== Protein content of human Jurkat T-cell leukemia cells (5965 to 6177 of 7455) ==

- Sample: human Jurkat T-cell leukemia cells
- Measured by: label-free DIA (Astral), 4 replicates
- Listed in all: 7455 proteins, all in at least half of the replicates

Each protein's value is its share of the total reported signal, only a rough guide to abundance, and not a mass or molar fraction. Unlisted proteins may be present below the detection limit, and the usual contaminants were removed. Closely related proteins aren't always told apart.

- POLG2 DNA polymerase subunit gamma-2	5 ppm
- DAG1 Dystroglycan 1	5 ppm
- RFX7 DNA-binding protein RFX7	5 ppm
- TAF8 Transcription initiation factor TFIID subunit 8	4.9 ppm
- ZNF185 Zinc finger protein 185	4.9 ppm
- STX2 Syntaxin-2	4.9 ppm
- TASP1 Threonine aspartase 1	4.9 ppm
- C9orf85 Uncharacterized protein C9orf85	4.9 ppm
- BCL7C B-cell CLL/lymphoma 7 protein family member C	4.9 ppm
- POU2F1 POU domain, class 2, transcription factor 1	4.9 ppm
- NABP2 SOSS complex subunit B1	4.9 ppm, found in 3 of 4
- HPS5 BLOC-2 complex member HPS5	4.9 ppm, found in 3 of 4
- OSBPL2 Oxysterol-binding protein-related protein 2	4.9 ppm
- ZNF654 Zinc finger protein 654	4.9 ppm
- DCAF5 DDB1- and CUL4-associated factor 5	4.9 ppm
- FBXL19 F-box/LRR-repeat protein 19	4.9 ppm
- SHFL Shiftless antiviral inhibitor of ribosomal frameshifting protein	4.9 ppm
- RAP2C Ras-related protein Rap-2c	4.9 ppm
- NHERF2 Na(+)/H(+) exchange regulatory cofactor NHE-RF2	4.9 ppm
- AKNA Microtubule organization protein AKNA	4.9 ppm
- MCEE Methylmalonyl-CoA epimerase, mitochondrial	4.9 ppm
- FBXL20 F-box/LRR-repeat protein 20	4.9 ppm
- IFT122 Intraflagellar transport protein 122 homolog	4.9 ppm
- KBTBD7 Kelch repeat and BTB domain-containing protein 7	4.9 ppm
- HABP4 Intracellular hyaluronan-binding protein 4	4.9 ppm
- USP20 Ubiquitin carboxyl-terminal hydrolase 20	4.9 ppm
- AASS Alpha-aminoadipic semialdehyde synthase, mitochondrial	4.9 ppm
- MSRB2 Methionine-R-sulfoxide reductase B2, mitochondrial	4.9 ppm, found in 3 of 4
- TTC17 Tetratricopeptide repeat protein 17	4.9 ppm
- MTSS2 Protein MTSS 2	4.9 ppm
- KANSL1 KAT8 regulatory NSL complex subunit 1	4.9 ppm
- SLC4A4 Electrogenic sodium bicarbonate cotransporter 1	4.9 ppm
- SLC16A10 Monocarboxylate transporter 10	4.8 ppm
- WDTC1 WD and tetratricopeptide repeats protein 1	4.8 ppm
- SIX6 Homeobox protein SIX6	4.8 ppm
- USP30 Ubiquitin carboxyl-terminal hydrolase 30	4.8 ppm
- POMGNT2 Protein O-linked-mannose beta-1,4-N-acetylglucosaminyltransferase 2	4.8 ppm
- ADAM17 Disintegrin and metalloproteinase domain-containing protein 17	4.8 ppm
- FAM117B Protein FAM117B	4.8 ppm
- MBNL2 Muscleblind-like protein 2	4.8 ppm, found in 3 of 4
- MBD1 Methyl-CpG-binding domain protein 1	4.8 ppm
- ADAM9 Disintegrin and metalloproteinase domain-containing protein 9	4.8 ppm
- PHLDB3 Pleckstrin homology-like domain family B member 3	4.8 ppm
- GORAB RAB6-interacting golgin	4.8 ppm
- PAGR1 PAXIP1-associated glutamate-rich protein 1	4.8 ppm
- BIRC5 Baculoviral IAP repeat-containing protein 5	4.8 ppm
- EPB41L5 Band 4.1-like protein 5	4.8 ppm
- BBX HMG box transcription factor BBX	4.8 ppm
- FARP2 FERM, ARHGEF and pleckstrin domain-containing protein 2	4.8 ppm
- BAHD1 Bromo adjacent homology domain-containing 1 protein	4.8 ppm
- TADA1 Transcriptional adapter 1	4.7 ppm
- DOCK5 Dedicator of cytokinesis protein 5	4.7 ppm, found in 3 of 4
- HEXIM2 Protein HEXIM2	4.7 ppm
- PATZ1 POZ-, AT hook-, and zinc finger-containing protein 1	4.7 ppm
- CD40LG CD40 ligand	4.7 ppm, found in 2 of 4
- PRPF40B Pre-mRNA-processing factor 40 homolog B	4.7 ppm
- MFSD10 Major facilitator superfamily domain-containing protein 10	4.7 ppm
- SELENOO Protein adenylyltransferase SelO, mitochondrial	4.7 ppm
- C3orf38 Uncharacterized protein C3orf38	4.7 ppm
- HMBOX1 Homeobox-containing protein 1	4.7 ppm
- DNTT DNA nucleotidylexotransferase	4.7 ppm
- ZBTB33 Transcriptional regulator Kaiso	4.7 ppm
- ATP2A1 Sarcoplasmic/endoplasmic reticulum calcium ATPase 1	4.7 ppm, found in 2 of 4
- TFPT TCF3 fusion partner	4.7 ppm
- COA5 Cytochrome c oxidase assembly factor 5	4.7 ppm
- LIPE Hormone-sensitive lipase	4.7 ppm
- GSTM4 Glutathione S-transferase Mu 4	4.7 ppm
- SNTB1 Beta-1-syntrophin	4.7 ppm
- RFLNB Refilin-B	4.7 ppm
- NIPAL3 NIPA-like protein 3	4.7 ppm
- JUP Junction plakoglobin	4.7 ppm, found in 3 of 4
- COMMD8 COMM domain-containing protein 8	4.7 ppm
- TMEM120B Transmembrane protein 120B	4.7 ppm, found in 3 of 4
- SLC25A42 Mitochondrial coenzyme A transporter SLC25A42	4.7 ppm
- COQ7 NADPH-dependent 3-demethoxyubiquinone 3-hydroxylase, mitochondrial	4.7 ppm, found in 3 of 4
- EXO1 Exonuclease 1	4.7 ppm
- DNAJC6 Auxilin	4.7 ppm
- TAOK1 Serine/threonine-protein kinase TAO1	4.7 ppm, found in 3 of 4
- EFR3A Protein EFR3 homolog A	4.7 ppm
- CTTNBP2NL CTTNBP2 N-terminal-like protein	4.6 ppm
- THADA tRNA (32-2'-O)-methyltransferase regulator THADA	4.6 ppm
- IL2RG Cytokine receptor common subunit gamma	4.6 ppm
- ITGA6 Integrin alpha-6	4.6 ppm
- BSPRY B box and SPRY domain-containing protein	4.6 ppm
- TDRD7 Tudor domain-containing protein 7	4.6 ppm, found in 3 of 4
- YJU2B Probable splicing factor YJU2B	4.6 ppm
- ING1 Inhibitor of growth protein 1	4.6 ppm
- ATG9A Autophagy-related protein 9A	4.6 ppm
- LCOR Ligand-dependent corepressor	4.6 ppm
- STRADA STE20-related kinase adapter protein alpha	4.6 ppm
- SLC6A6 Sodium- and chloride-dependent taurine transporter	4.6 ppm
- SPG11 Spatacsin	4.6 ppm
- ESPL1 Separin	4.6 ppm
- FBXO21 F-box only protein 21	4.6 ppm
- PIK3C2B Phosphatidylinositol 4-phosphate 3-kinase C2 domain-containing subunit beta	4.6 ppm
- NOTCH1 Neurogenic locus notch homolog protein 1	4.5 ppm, found in 3 of 4
- EME1 Structure-specific endonuclease subunit EME1	4.5 ppm
- PRR12 Proline-rich protein 12	4.5 ppm
- MEA1 Male-enhanced antigen 1	4.5 ppm, found in 3 of 4
- PHC1 Polyhomeotic-like protein 1	4.5 ppm, found in 3 of 4
- ZSWIM8 Zinc finger SWIM domain-containing protein 8	4.5 ppm
- TAF1B TATA box-binding protein-associated factor RNA polymerase I subunit B	4.5 ppm
- UBP1 Upstream-binding protein 1	4.5 ppm
- ERMP1 Endoplasmic reticulum metallopeptidase 1	4.5 ppm
- EFCAB14 EF-hand calcium-binding domain-containing protein 14	4.5 ppm
- KIF1C Kinesin-like protein KIF1C	4.5 ppm
- CD2 T-cell surface antigen CD2	4.5 ppm, found in 3 of 4
- WDR45 WD repeat domain phosphoinositide-interacting protein 4	4.5 ppm
- COMMD5 COMM domain-containing protein 5	4.5 ppm
- ERICH1 Glutamate-rich protein 1	4.5 ppm
- TTC13 Tetratricopeptide repeat protein 13	4.5 ppm
- DNAAF2 Protein kintoun	4.5 ppm
- PEX19 Peroxisomal biogenesis factor 19	4.5 ppm
- ZFAND5 AN1-type zinc finger protein 5	4.5 ppm
- SMPD2 Sphingomyelin phosphodiesterase 2	4.5 ppm
- MIER3 Mesoderm induction early response protein 3	4.5 ppm
- ADARB1 Double-stranded RNA-specific editase 1	4.5 ppm
- GBA1 Lysosomal acid glucosylceramidase	4.4 ppm, found in 2 of 4
- SLC30A6 Zinc transporter 6	4.4 ppm
- CSPP1 Centrosome and spindle pole-associated protein 1	4.4 ppm
- CTC1 CST complex subunit CTC1	4.4 ppm
- SP2 Transcription factor Sp2	4.4 ppm
- MBOAT2 Membrane-bound glycerophospholipid O-acyltransferase 2	4.4 ppm
- FER Tyrosine-protein kinase Fer	4.4 ppm
- NADK NAD kinase	4.4 ppm
- LRCH4 Leucine-rich repeat and calponin homology domain-containing protein 4	4.4 ppm
- HERPUD1 Homocysteine-responsive endoplasmic reticulum-resident ubiquitin-like domain member 1 protein	4.4 ppm
- BAIAP2 BAR/IMD domain-containing adapter protein 2	4.4 ppm
- NOCT Nocturnin	4.4 ppm
- ZKSCAN8 Zinc finger protein with KRAB and SCAN domains 8	4.4 ppm
- CDK17 Cyclin-dependent kinase 17	4.4 ppm
- OTUD5 OTU domain-containing protein 5	4.4 ppm
- SERINC3 Serine incorporator 3	4.4 ppm
- MELK Maternal embryonic leucine zipper kinase	4.4 ppm
- GNPTAB N-acetylglucosamine-1-phosphotransferase subunits alpha/beta	4.4 ppm
- NHEJ1 Non-homologous end-joining factor 1	4.4 ppm
- MICAL3 [F-actin]-monooxygenase MICAL3	4.4 ppm
- SLC18B1 MFS-type transporter SLC18B1	4.4 ppm
- ABHD3 Phospholipase ABHD3	4.4 ppm
- NME6 Nucleoside diphosphate kinase 6	4.4 ppm
- APLP2 Amyloid beta precursor like protein 2	4.4 ppm
- PIK3R2 Phosphatidylinositol 3-kinase regulatory subunit beta	4.4 ppm
- SEC14L2 SEC14-like protein 2	4.4 ppm
- DPP8 Dipeptidyl peptidase 8	4.4 ppm
- TNRC6B Trinucleotide repeat-containing gene 6B protein	4.4 ppm
- INPP5F Phosphatidylinositide phosphatase SAC2	4.4 ppm
- BARD1 BRCA1-associated RING domain protein 1	4.4 ppm
- TADA3 Transcriptional adapter 3	4.3 ppm
- MSL1 Male-specific lethal 1 homolog	4.3 ppm
- N4BP2L2 NEDD4-binding protein 2-like 2	4.3 ppm, found in 3 of 4
- SLC38A7 Sodium-coupled neutral amino acid transporter 7	4.3 ppm, found in 3 of 4
- PHAF1 Phagosome assembly factor 1	4.3 ppm
- XPR1 Solute carrier family 53 member 1	4.3 ppm
- NEO1 Neogenin	4.3 ppm
- PFKFB4 6-phosphofructo-2-kinase/fructose-2,6-bisphosphatase 4	4.3 ppm
- FIG4 Polyphosphoinositide phosphatase	4.3 ppm
- MB21D2 Nucleotidyltransferase MB21D2	4.3 ppm
- TDG G/T mismatch-specific thymine DNA glycosylase	4.3 ppm, found in 3 of 4
- PDZD11 PDZ domain-containing protein 11	4.3 ppm
- GON7 EKC/KEOPS complex subunit GON7	4.3 ppm
- FAM234A Protein FAM234A	4.3 ppm
- MIF4GD MIF4G domain-containing protein	4.3 ppm
- ITM2C Integral membrane protein 2C	4.3 ppm
- KMT5C Histone-lysine N-methyltransferase KMT5C	4.3 ppm
- TBC1D10C Carabin	4.3 ppm
- SAPCD2 Suppressor APC domain-containing protein 2	4.3 ppm
- CDK5RAP1 Mitochondrial tRNA methylthiotransferase CDK5RAP1	4.3 ppm
- TWSG1 Twisted gastrulation protein homolog 1	4.3 ppm
- MIS18BP1 Mis18-binding protein 1	4.3 ppm
- PAG1 Phosphoprotein associated with glycosphingolipid-enriched microdomains 1	4.3 ppm
- RFESD Rieske domain-containing protein	4.2 ppm
- KLHDC3 Kelch domain-containing protein 3	4.2 ppm
- PICK1 PRKCA-binding protein	4.2 ppm
- TENT2 Poly(A) RNA polymerase GLD2	4.2 ppm
- CSGALNACT2 Chondroitin sulfate N-acetylgalactosaminyltransferase 2	4.2 ppm, found in 3 of 4
- VMA21 Vacuolar ATPase assembly integral membrane protein VMA21	4.2 ppm, found in 2 of 4
- RAD51B DNA repair protein RAD51 homolog 2	4.2 ppm
- TANC2 Protein TANC2	4.2 ppm
- AP3M2 AP-3 complex subunit mu-2	4.2 ppm
- GTF3C6 General transcription factor 3C polypeptide 6	4.2 ppm, found in 3 of 4
- ETV6 Transcription factor ETV6	4.2 ppm
- TRPM7 Transient receptor potential cation channel subfamily M member 7	4.2 ppm
- ARFRP1 ADP-ribosylation factor-related protein 1	4.2 ppm
- ZHX1 Zinc fingers and homeoboxes protein 1	4.2 ppm
- IFIT1 Antiviral innate immune response effector IFIT1	4.2 ppm, found in 3 of 4
- TARS3 Threonine--tRNA ligase 2, cytoplasmic	4.2 ppm
- ATF2 Cyclic AMP-dependent transcription factor ATF-2	4.2 ppm, found in 3 of 4
- DNA2 DNA replication ATP-dependent helicase/nuclease DNA2	4.2 ppm
- TRAM1 Translocating chain-associated membrane protein 1	4.2 ppm
- ABHD13 Protein ABHD13	4.2 ppm
- LAMB1 Laminin subunit beta-1	4.2 ppm, found in 2 of 4
- PRR11 Proline-rich protein 11	4.2 ppm
- CCNL1 Cyclin-L1	4.2 ppm
- KIRREL1 Kin of IRRE-like protein 1	4.2 ppm
- C6orf47 Uncharacterized protein C6orf47	4.2 ppm
- MYO7B Unconventional myosin-VIIb	4.2 ppm, found in 3 of 4
- B4GALT7 Beta-1,4-galactosyltransferase 7	4.2 ppm, found in 3 of 4
- PSMA8 Proteasome subunit alpha-type 8	4.2 ppm, found in 3 of 4
- USP37 Ubiquitin carboxyl-terminal hydrolase 37	4.1 ppm
- CHST11 Carbohydrate sulfotransferase 11	4.1 ppm
- UBE3D E3 ubiquitin-protein ligase E3D	4.1 ppm
- NARF Nuclear prelamin A recognition factor	4.1 ppm
- TOR3A Torsin-3A	4.1 ppm
- NEU3 Sialidase-3	4.1 ppm
- LMTK2 Serine/threonine-protein kinase LMTK2	4.1 ppm, found in 3 of 4
- FEM1B Protein fem-1 homolog B	4.1 ppm
- DCAF10 DDB1- and CUL4-associated factor 10	4.1 ppm
- ZBTB9 Zinc finger and BTB domain-containing protein 9	4.1 ppm
- COPRS Coordinator of PRMT5 and differentiation stimulator	4.1 ppm
- LRCH3 DISP complex protein LRCH3	4.1 ppm
- SNX14 Sorting nexin-14	4.1 ppm
- AP5Z1 AP-5 complex subunit zeta-1	4.1 ppm
- JMY Junction-mediating and -regulatory protein	4.1 ppm